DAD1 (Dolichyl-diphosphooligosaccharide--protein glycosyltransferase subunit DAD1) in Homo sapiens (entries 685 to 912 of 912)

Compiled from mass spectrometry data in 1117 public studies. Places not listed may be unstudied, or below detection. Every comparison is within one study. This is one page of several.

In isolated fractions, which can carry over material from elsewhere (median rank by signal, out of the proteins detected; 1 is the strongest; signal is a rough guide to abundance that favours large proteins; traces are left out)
IMR-5 cells, plasma membrane  #130 of 4500 (1 study)
umbilical vein endothelial cells, mitochondria (Homo sapiens with Acinetobacter baumannii)  #99 of 2600 (1 study)
SH-SY5Y cells, plasma membrane  #160 of 4600 (1 study)
SK-N-AS cells, plasma membrane  #160 of 4400 (1 study)
neuroblastoma xenograft, plasma membrane  #160 of 4300 (1 study)
HEK293T cells, SEC61b-positive ER membrane vesicles  #100 of 1700 (1 study)
P493-6 cells, membranes  #140 of 2700 (1 study)
U2OS cells, mitochondria-enriched membranes  #170 of 3900 (1 study)
MRC-5 cells, membranes  #150 of 2800 (1 study)
NLF cells, plasma membrane  #190 of 4300 (1 study)
CD138+ myeloma plasma cells, cell surface  #54 of 330 (1 study)
HEK293T cells, REEP5-positive ER membrane vesicles  #200 of 3700 (1 study)
BEAS-2B cells, nucleus  #210 of 3600 (1 study)
HEK293 cells, mitochondria  #310 of 6900 (3 studies, 120 to 960)
myoblasts, membranes  #220 of 3000 (1 study)
NCI-H358 tumoroids, extracellular matrix extract  #200 of 2500 (1 study)
iPSC-derived cardiac fibroblast matrix, decellularized extracellular matrix  #320 of 5700 (1 study)
virions (Zaire ebolavirus with Homo sapiens)  #240 of 3300 (1 study)
BEAS-2B cells, cytoplasm  #260 of 3800 (1 study)
lung adenocarcinoma cell lines, membranes  #210 of 2200 (1 study)
HEK293 cells, exported nanoparticle-condensate complexes  #250 of 2500 (1 study)
ARPE-19 cells, late endosomes  #260 of 2400 (1 study)
Kelly cells, plasma membrane  #310 of 3400 (1 study)
MCF7 cells, membrane and organelle fraction  #230 of 1800 (1 study)
ARPE-19 cells, early endosomes  #280 of 2600 (1 study)
NBL-S cells, plasma membrane  #410 of 4800 (1 study)
HEK293F cells, microsomes  #370 of 3500 (1 study)
foreskin fibroblasts, cytoplasm  #490 of 5900 (1 study)
HL-60 cells, nucleus  #270 of 1900 (1 study)
liver, microsomes  #400 of 3800 (1 study)
U2OS cells, mitochondrial membranes  #410 of 3600 (1 study)
glioblastoma cells, mitochondria-associated membranes  #590 of 7500 (1 study)
NB-EBC1 cells, plasma membrane  #490 of 5000 (1 study)
DOK cells, migrasomes  #330 of 2300 (1 study)
HUVEC, extracellular matrix deposit  #290 of 1700 (1 study)
rhabdomyosarcoma cells, membranes  #470 of 4500 (1 study)
HAP1 cells, mitochondria  #380 of 2700 (1 study)
SHEP21N cells, membranes  #430 of 3200 (1 study)
U2OS cells, nucleus  #440 of 3100 (1 study)
trophectoderm stem cells, nanovesicles  #360 of 2100 (1 study)
mammary epithelial cells, ribosomes  #240 of 880 (1 study)
Huh7 cells, polysomes  #270 of 1100 (1 study)
myeloma plasma cells, cell surface  #370 of 2000 (1 study)
vascular smooth muscle cells, extracellular vesicles  #520 of 3900 (1 study)
lung, soluble fraction  #400 of 2300 (1 study)
K562 cells, mitochondria insoluble fraction  #450 of 2700 (1 study)
adipocytes, mitochondria  #400 of 2000 (1 study)
HEK293T cells, lysosomes  #470 of 2700 (1 study)
KG-1a cells, SMA-resistant membranes  #480 of 2700 (1 study)
A549 cells, late endosomes (Homo sapiens with Influenza A virus)  #820 of 7200 (1 study)
liver, low-speed pellet  #600 of 3600 (1 study)
NCI-H358 cells in decellularized lung scaffold, extracellular matrix extract (Homo sapiens with Rattus norvegicus)  #590 of 3000 (1 study)
kidney tubulointerstitium, cellular fraction  #490 of 2000 (1 study)
virions (Human betaherpesvirus 5 with Homo sapiens)  #530 of 2300 (2 studies, 390 to 660)
ascites, extracellular vesicles  #430 of 1500 (1 study)
16HBE14o- cells, microvesicles  #690 of 3800 (1 study)
HCT116 cells, membranes  #700 of 3800 (1 study)
fetal cortex cerebroids, insoluble extracellular matrix fraction  #590 of 2500 (1 study)
T128 cells, cell surface  #630 of 2800 (1 study)
substantia nigra, neuromelanin granules  #510 of 1800 (1 study)
glomerulus, cellular fraction  #590 of 2300 (1 study)
Caco-2 cells, membranes  #640 of 2600 (1 study)
HEK293T cells, microsomes  #930 of 5600 (1 study)
foreskin fibroblasts, nucleus  #840 of 4500 (1 study)
A549 cells, early endosomes (Homo sapiens with Influenza A virus)  #1100 of 7400 (1 study)
liver, RIPA-soluble fraction  #610 of 2200 (1 study)
HEK293 cells, Sarkosyl-soluble fraction  #750 of 3300 (1 study)
BLaER1 cells, chromatin  #930 of 4800 (1 study)
KBM-7 cells, chromatin  #800 of 3200 (1 study)
SK-BR-3 cells, membranes  #700 of 2500 (1 study)
HEK293 cells, soluble fraction  #960 of 4300 (1 study)
NGP cells, plasma membrane  #1100 of 5500 (1 study)
HCT116 cells, mitochondria  #790 of 2700 (1 study)
HCT116 cells, nucleus  #1000 of 4700 (1 study)
brain microvascular endothelial cells, extracellular vesicles  #820 of 2900 (1 study)
AMO-1 cells, cell surface  #880 of 3300 (1 study)
metastatic melanoma tissue, extracellular vesicles  #1200 of 6000 (1 study)
U2OS cells, microtubule-enriched residue  #850 of 2800 (1 study)
MDA-MB-231 cells, nucleus  #1100 of 4600 (1 study)
cerebral cortex, microvessels  #1300 of 6100 (1 study)
MDA-MB-231 cells, cytosol  #1200 of 4200 (1 study)

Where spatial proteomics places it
endoplasmic reticulum  MRC-5 cells, fibroblasts, HFFF2 cells, HEK293 cells, THP-1 cells, iNeurons, CFBE41o- cells, A549 cells

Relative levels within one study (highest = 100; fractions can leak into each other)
hepatocytes 100, hepatic stellate cells 48, Kupffer cells 35, liver sinusoidal endothelial cells 26
HL-60 cells 100, ME-1 cells 77, Kasumi-1 cells 74, Mono-Mac-6 cells 74, down to RS4;11 cells 23
SU.86.86 cells 100, KYSE-270 cells 73, TT cells 72, COR-L24 cells 33
foreskin fibroblasts 100, embryonic stem cells 55, 2102Ep cells 46
fractions of trophectoderm stem cells: nanovesicles 100, whole 25, extracellular vesicles 8
stromal vascular fraction 100, adipocytes 32, white adipose tissue 31
SNU-387 cells 100, HepG2 cells 82, PLC/PRF/5 cells 80, Huh7 cells 76, down to PH5CH hepatocytes 37
LPS141 cells 100, MCF7 cells 100, NCI-H1975 cells 82, SK-MEL-147 cells 81, down to K562 cells 39
MM.1S cells extracellular vesicles 100, U266 cells extracellular vesicles 21, H929 cells extracellular vesicles 10
HPAC cells 100, MIA PaCa-2 cells 68, AsPC-1 cells 46, Panc 10.05 cells 38, down to PANC-1 cells 24
SNU-387 cells 100, HepG2 cells 83, PLC/PRF/5 cells 82, Huh7 cells 78, down to PH5CH cells 37
astrocytes 100, GIN28 cells 63, GIN8 cells 45, GIN31 cells 41
MCF10A cells 100, BT-549 cells 81, MDA-MB-231 cells 48
fractions of HEK293T cells: REEP5-positive ER membrane vesicles 100, microsomes 7, whole 3
fractions of HEK293T cells: SEC61b-positive ER membrane vesicles 100, microsomes 12, whole 4
fractions of MDA-MB-231 cells: motile vesicles 100, large extracellular vesicles 78, blebbisomes 33, small extracellular vesicles 1

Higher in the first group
6 Gy irradiation (48 h) vs untreated, in PBRM1 knockout cells [human 1BR3-hTERT immortalized fibroblasts]: 1.4× (n=2)
22Rv1 prostate cancer cells vs benign RWPE-1 cells, both in MEM [human 22Rv1 prostate cancer cells vs human RWPE-1 benign prostate epithelial cells]: 1.6× (n=3)
3D culture vs 2D adherent culture, control shGFP cells [human A673 Ewing sarcoma cells]: 1.3× (n=3)
ulcerative colitis affected area vs control [ascending colon biopsies from pediatric patients]: 1.6× (n=30)
osteogenic induction for 14 days vs growth medium (day 0), mock control cells [human ASC/TERT1 adipose-derived mesenchymal stem cells carrying an empty vector]: 4.5× (n=3)
SARS-CoV-2 infection vs mock [primary human brain astrocytes cultured from healthy cortical tissue]: 1.4× (n=3)
adipogenic differentiation (14 days) vs undifferentiated [human bone marrow-derived mesenchymal stromal cells expanded in culture]: 1.6× (n=5)
50 µM morphine (24 h) vs untreated [extracellular vesicles released by primary human brain microvascular endothelial cells grown in culture]: 2.4× (n=3)
100 µM morphine (24 h) vs untreated [extracellular vesicles released by primary human brain microvascular endothelial cells grown in culture]: 3.1× (n=3)
development group (neonates and infants) vs children and adults [brain microvessels isolated from post-mortem human cortex]: 1.7× (n=10)
day 25 vs day 0 of differentiation [human cerebral organoids derived from stem cells]: 1.3× (n=4)
5 µM FRB44 vs untreated [patient-derived GNS166 glioma stem cells cultured as adherent neural stem cell cultures]: 1.9× (n=4)
MG132 vs DMSO in complete medium [human HEK293T cells]: 2.4× (n=4)
MG132 vs DMSO in cysteine-free medium [human HEK293T cells]: 5.4× (n=4)
Torin2 (24 h) vs DMSO [human HMC3 microglial cells]: 2.1× (n=3)
RSL3 vs vehicle (DMSO) [human HT-1080 fibrosarcoma cells]: 1.4× (n=3)
Inflachromene (5 days) vs untreated [proliferative early-passage human IMR90 lung fibroblasts]: 1.7× (n=3)
day 17 of differentiation vs day 0 [human induced pluripotent stem cells differentiated into keratinocytes in culture]: 2.2× (n=5)
HSV-1 (MOI 1, 5 days) vs mock infection [human iPSC-derived (KOLF2.1J) neurons differentiated for 21 days]: 1.6× (n=3)
day 4 of differentiation vs day 0 iPSCs [human Ff-I01 iPSCs differentiated into hepatocyte-like cells in 2D culture]: 2.3× (n=2)
day 7 of differentiation vs day 0 iPSCs [human Ff-I01 iPSCs differentiated into hepatocyte-like cells in 2D culture]: 1.7× (n=3)
day 9 of differentiation vs day 0 iPSCs [human Ff-I01 iPSCs differentiated into hepatocyte-like cells in 2D culture]: 1.6× (n=3)
day 11 of differentiation vs day 0 iPSCs [human Ff-I01 iPSCs differentiated into hepatocyte-like cells in 2D culture]: 2× (n=3); this study has 3 more such comparisons
CDS2 knockout vs control sgRNA [human K562 leukemia cells]: 1.5× (n=4)
differentiation day 4 (96 h) vs proliferating myoblasts (day -1) [immortalized human KM155C25 skeletal muscle satellite cells]: 1.4× (n=3)
compound T (48 h) vs DMSO [human LNCaP cells]: 2× (n=3)
fibrotic uninvolved airways vs non-fibrotic control airways [airway cells laser-microdissected from human lung tissue sections]: quantified only in Fibrotic uninvolved (n=6)
fibrotic honeycomb airways vs non-fibrotic control airways [airway cells laser-microdissected from human lung tissue sections]: quantified only in Honeycomb (n=6)
TGF-β1 (10 days) vs untreated [human MCF10A cells]: 1.4× (n=2)
palbociclib (7 days) vs DMSO, in serum-containing medium [human MDA-MB-231 breast cancer cells]: 1.5× (n=2)
palbociclib (7 days) vs DMSO, serum-free medium for the last 24 h [human MDA-MB-231 breast cancer cells]: 1.4× (n=3)
actinomycin D (18 h) vs untreated [human MDA-MB-231 breast cancer cells]: 1.6× (n=5)
formalin-fixed paraffin-embedded vs fresh frozen preservation [WHO grade I meningioma tumour tissue from patients]: 2.5× (n=8)
day 120 vs day 40 in hSYN1::dTomato+ neurons [hSYN1::dTomato-positive cells FACS-sorted from telencephalic organoids grown from human H9 dual reporter stem cells]: 1.4× (n=3)
BCL2 inhibitor (72 h) vs DMSO [human high-grade serous ovarian cancer cells]: 2.5× (n=3)
JWJ-01-306 (5 days) vs DMSO [human pancreatic ductal adenocarcinoma cells]: 1.6× (n=3)
cisplatin-induced drug-resistant cells vs parental [single human PC3 prostate cancer cells]: 3.1× (n=72)
day 8 vs day 0 of neuronal induction, 3D culture [human ReNcell neural stem cells differentiated into neurons]: 1.3× (n=2)
10 µM TBBPA vs DMSO (8 days) [in vitro differentiated human SGBS adipocytes]: 2.1× (n=4)
10 µM TCBPA vs DMSO (8 days) [in vitro differentiated human SGBS adipocytes]: 1.6× (n=4)
retinoic acid in 10% FBS for 6 days vs undifferentiated [human SH-SY5Y neuroblastoma cells]: 3.2× (n=3)
2 days after wounding vs 1 day after wounding [full-thickness skin biopsies from leg wounds of healthy older adults]: 1.8× (n=14)
7 days after wounding vs 1 day after wounding [full-thickness skin biopsies from leg wounds of healthy older adults]: 1.4× (n=14)
8 days vs 0 min of differentiation [human pluripotent stem cells differentiating into cerebral organoids]: 1.4× (n=4)
hypoxia vs normoxia, both at pH 6.4 [human SW1222 colorectal cancer cells]: 1.7× (n=3)
LPS (100 ng/ml, 24 h) vs untreated [human THP-1 monocytic cells]: 1.7× (n=3)
TNF plus cycloheximide (4 h) vs before treatment [culture supernatant of human THP-1 cells]: 2.8× (n=4)
TNF plus cycloheximide (24 h) vs before treatment [culture supernatant of human THP-1 cells]: 2.4× (n=4)
MVA infection (4 h) vs mock-infected (4 h) [PMA-differentiated human THP-1 macrophages]: 1.6× (n=2)
MVA infection (12 h) vs mock-infected (12 h) [PMA-differentiated human THP-1 macrophages]: 2.1× (n=2)
MVA infection with cytosine arabinoside (12 h) vs mock-infected (12 h) [PMA-differentiated human THP-1 macrophages]: 1.9× (n=2)
PMA-differentiated M0 macrophages vs undifferentiated THP-1 monocytes [PMA-differentiated human THP-1 macrophages vs human THP-1 cells]: 1.8× (n=3)
DON vs untreated [human U937 promonocytic cells]: 1.6× (n=3)
DON plus prostratin vs untreated [human U937 promonocytic cells]: 1.5× (n=3)

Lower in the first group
TGS1 knockdown vs control shRNA [human acute myeloid leukaemia cells]: 1.9× (n=3)
EBV infection (4 days) vs uninfected [primary B cells isolated from human peripheral blood and cultured]: 1.8× (n=3)
EBV infection (7 days) vs uninfected [primary B cells isolated from human peripheral blood and cultured]: 1.9× (n=3)
neoplastic parenchyma vs histologically healthy acinar parenchyma [microdissected parenchymal regions of pancreas from pancreatic ductal adenocarcinoma patients]: 2× (n=9)
heat shock vs control [crude chromatin fraction of human HEK293 cells]: 2.2× (n=3)
heat shock followed by recovery vs control [crude chromatin fraction of human HEK293 cells]: 2.4× (n=3)
HCMV infection (72 h) vs mock, in wild-type cells [human HFF-1 foreskin fibroblasts]: 1.7× (n=4)
poliovirus (3 h) vs mock [polysomes isolated from human Huh7 cells]: 2.4× (n=3)
day 15 vs day 9 of differentiation [human iPSC-derived NGN2-induced glial-free excitatory neurons (igNeurons) differentiated from iPSCs]: 1.9× (n=3)
day 40 neurons vs undifferentiated iPSCs [human iPSC-derived NGN2-induced glial-free excitatory neurons (igNeurons) differentiated from iPSCs]: 2× (n=3)
iPSC 201B7 vs parental dermal fibroblasts [human induced pluripotent stem cells 201B7 vs human dermal fibroblasts HDF1388 in culture]: 1.9× (n=3)
day 10 of neuronal differentiation vs undifferentiated iPSCs [human KOLF2.1J iPSCs differentiated into neurons in culture]: 1.5× (n=5)
day 14 of neuronal differentiation vs undifferentiated iPSCs [human KOLF2.1J iPSCs differentiated into neurons in culture]: 1.6× (n=5)
day 28 of neuronal differentiation vs undifferentiated iPSCs [human KOLF2.1J iPSCs differentiated into neurons in culture]: 1.6× (n=5)
chronic BRAF-inhibitor resistant vs parental, both DMSO-treated [human K029A melanoma cells]: 1.3× (n=3)
HFrEF without right ventricular dysfunction vs non-failing donor hearts [left ventricular myocardium of human hearts]: 1.6× (n=10)
MDA-MB-231 triple-negative breast cancer cells vs non-tumorigenic MCF-10A cells [human MDA-MB-231 breast cancer cells vs human MCF-10A breast epithelial cells]: 2.1× (n=9)
acinar cell carcinoma vs normal [formalin-fixed paraffin-embedded pancreas tissue from people]: 1.5× (n=9)
pancreatoblastoma vs normal [formalin-fixed paraffin-embedded pancreas tissue from people]: 2.6× (n=9)
pancreatic ductal adenocarcinoma vs normal [formalin-fixed paraffin-embedded pancreas tissue from people]: 4.2× (n=9)
12 h after enzymatic dissociation vs undissociated monolayer [human induced pluripotent stem cell-derived retinal pigment epithelium monolayers]: 1.4× (n=3)
enlarged cells vs contact-inhibited cells, both in palbociclib for 6 days [human RPE1 cells arrested in G1 with palbociclib]: 1.3× (n=3)
formic acid vs water resuspension of the pellet [proteinase K-resistant amyloid-enriched pellet from human RT4 bladder cancer cells]: 3.2× (n=3)
day 60 vs day 40 [intact dorsal forebrain-enriched telencephalic organoids grown from human H9 embryonic stem cells]: 1.6× (n=3)
temozolomide for 6 days vs untreated [human U251 glioblastoma cells under continuous temozolomide treatment]: 2.2× (n=5)
temozolomide for 10 days vs untreated [human U251 glioblastoma cells under continuous temozolomide treatment]: 1.9× (n=5)
U266 EVs vs MM.1s EVs [extracellular vesicles from human U266 multiple myeloma cells vs extracellular vesicles from human MM.1s multiple myeloma cells]: 4.7× (n=3)

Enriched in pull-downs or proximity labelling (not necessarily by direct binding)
HA-EDEM2 pull-down vs empty vector pull-down [anti-HA pull-downs from human A375 melanoma cells]: 14× (n=3)
PHB2-BirA*-Flag pull-down vs BirA*-Flag alone [streptavidin pull-downs from human cultured cells expressing BirA*-Flag fusions]: 18× (n=3)
x-alk-IAA probe with UV vs DMSO vehicle [neutravidin pull-downs of clicked probe-labeled proteins from human epithelial cancer cells]: 2.4× (n=4)
x-alk-TA probe with UV vs without UV [neutravidin pull-downs of clicked probe-labeled proteins from human epithelial cancer cells]: 4.8× (n=4)
FLAG-Lpg1625 pull-down vs wild-type control pull-down [anti-FLAG pull-downs from mitochondria isolated from human Flp-In T-REx 293 cells]: 2.1× (n=3, technical repeats)
FLAG-RVxF-dead Lpg1625 pull-down vs wild-type control pull-down [anti-FLAG pull-downs from mitochondria isolated from human Flp-In T-REx 293 cells]: 2.5× (n=3, technical repeats)
CD47 pull-down vs control vector [anti-HA pull-downs from human glioblastoma cells]: 2.3× (n=3)
GFP-FIP200 pull-down vs GFP alone, complete medium [GFP-Trap pull-downs from doxycycline-induced human Flp-In T-REx 293 cells]: 4.5× (n=3)
GFP-FIP200 pull-down vs GFP alone, EBSS starvation for 2 h [GFP-Trap pull-downs from doxycycline-induced human Flp-In T-REx 293 cells]: 7.6× (n=3)
Drp1 nanotrap D63 pull-down vs GFP-Trap control [anti-Drp1 nanotrap and GFP-Trap pull-downs from soluble lysates of human HEK293 cells]: 2.4× (n=3)
Drp1 nanotrap D7 pull-down vs GFP-Trap control [anti-Drp1 nanotrap and GFP-Trap pull-downs from soluble lysates of human HEK293 cells]: 2.2× (n=3)
LYN-miniTurbo pull-down vs GFP-miniTurbo, both DMSO [streptavidin pull-downs of miniTurbo proximity labelling in human Flp-In T-REx 293 cells]: 3.7× (n=3)
RIPK2-miniTurbo pull-down vs GFP-miniTurbo, both DMSO [streptavidin pull-downs of miniTurbo proximity labelling in human Flp-In T-REx 293 cells]: 2.9× (n=3)
ZDHHC20(Y181G) vs wild-type ZDHHC20, both labelled with 18-Bz probe [probe-labelled, click-enriched proteins from human HEK293T cells overexpressing ZDHHC20]: 2.1× (n=4)
ARL6IP1 homodimer (V1-ARL6IP1/V2-ARL6IP1) pull-down vs Venus control [GFP-Trap pull-downs from human HEK293T cells transiently expressing split-Venus constructs]: quantified only in ARL6IP1 homodimer (n=3)
nucleosome pull-down vs empty beads [streptavidin-bead pull-downs from human HEK293T cell lysate]: quantified only in nucleosome (n=3)
PLD3-FLAG pull-down vs untagged PLD3 control [anti-FLAG pull-downs from human HEK293T cells co-expressing PLD3 and FICD]: 21× (n=3)
EMC1-myc (Bpa variants) pull-down vs empty vector control [anti-myc pull-downs from human HEK293T cells]: 4.2× (n=4)
ER-tag anti-HA IP vs control-tag IP [human HEK293T cells expressing EMC3-mScarlet epitope-tag constructs]: quantified only in ER IP (n=3)
POU5F1B-HA pull-down vs GFP control [anti-HA pull-downs from human HT29 colorectal cancer cells with doxycycline-induced transgene]: 2.5× (n=3)
Ac4GalNAz-labelled pull-down vs vehicle (DMSO) pull-down [streptavidin pull-downs of newly synthesized extracellular matrix proteins from human NCI-H358 lung carcinoma cells grown in decellularized rat lung scaffolds]: 3.1× (n=3)
Ac4GalNAz-labelled pull-down vs vehicle (DMSO) pull-down [streptavidin pull-downs of newly synthesized extracellular matrix proteins from human NCI-H358 lung carcinoma cell tumoroids]: 15× (n=4)
ZDHHC20(Y181G) vs wild-type ZDHHC20, both labelled with 18-Bz probe [probe-labelled, click-enriched proteins from human PANC-1 cells overexpressing ZDHHC20]: 3.3× (n=4)
Cav-1 pull-down vs IgG isotype control pull-down [anti-Cav-1 pull-downs from human XG-21 myeloma cells vs anti-IgG isotype control pull-downs from human XG-21 myeloma cells]: quantified only in Cav-1 IP (n=5)

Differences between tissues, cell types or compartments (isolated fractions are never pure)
embryonal carcinoma cells vs foreskin fibroblasts [Homo sapiens]: 1.9× lower (n=3)
late vs early endosomes, infected without amphotericin B [Homo sapiens A549 cells]: 1.6× higher (n=3)
primary adipocytes vs stromal vascular fraction [Homo sapiens]: 2.9× lower (n=7)
density fraction 7 (mitochondria-enriched EVs) vs fraction 4 (endo-lysosomal-enriched EVs) [extracellular vesicles isolated by density gradient from postmortem brain tissue of individuals with Alzheimer's disease]: 2.4× higher (n=8)
membrane/organelle fraction vs cytosol, resting cells [Homo sapiens CD4+ T cells]: 3.5× higher (n=3)
embryonic stem cells vs foreskin fibroblasts [Homo sapiens]: 1.8× lower (n=3)
foreskin fibroblasts vs H9 embryonic stem cells [Homo sapiens]: 1.4× higher (n=3)
plasma membrane vs crude membrane in HBMEC/ciB cells [Homo sapiens HBMEC/ciB cells]: 1.6× lower (n=3)
plasma membrane vs crude membrane in hCMEC/D3 cells [Homo sapiens hCMEC/D3 cells]: 1.6× lower (n=3)
microsomes vs cell lysate [human HEK293T cells expressing cleavable epitope-tagged REEP5]: 1.7× higher (n=3)
microsomes vs cell lysate [human HEK293T cells expressing cleavable epitope-tagged SEC61b]: 2.2× higher (n=3)
HepG2 cells vs PH5CH hepatocytes [Homo sapiens]: 2.2× higher (n=3)
Huh-7 Lunet hepatoma cells vs HEK293 cells [Homo sapiens]: 1.7× higher (n=4)
KURAMOCHI vs OVSAHO cells [Homo sapiens]: 1.9× higher (n=6)
liver sinusoidal endothelial cells vs hepatocytes [Homo sapiens]: 3.6× lower (n=3)
low-density vs normal-density neutrophils, both from G-CSF-treated donors [Homo sapiens]: 1.9× higher (n=6)
MoVes vs small EVs [extracellular vesicles from human MDA-MB-231 breast cancer cells]: 94× higher (n=3)
monocytes vs CD8+ T cells [Homo sapiens]: 2.1× higher (n=4)
nucleus vs cytosol [human neural stem cells]: 1.7× higher (n=4)
hSYN1::dTomato+ neurons vs SOX2::EGFP+ progenitors at day 40 [Homo sapiens]: 2× lower (n=3)
ductal organoids vs exocrine tissue [Homo sapiens]: 4.5× lower (n=2)
islets vs exocrine tissue, non-pregnant [Homo sapiens]: 2.1× lower (n=6)
PC3 vs 22RV1 cells, both vehicle controls in full medium [Homo sapiens]: 3× lower (n=2)
extracellular vesicles vs whole cell lysate [Homo sapiens trophectoderm stem cells]: 2.8× lower (n=6)
whole adipose tissue vs stromal vascular fraction [Homo sapiens]: 3.1× lower (n=7)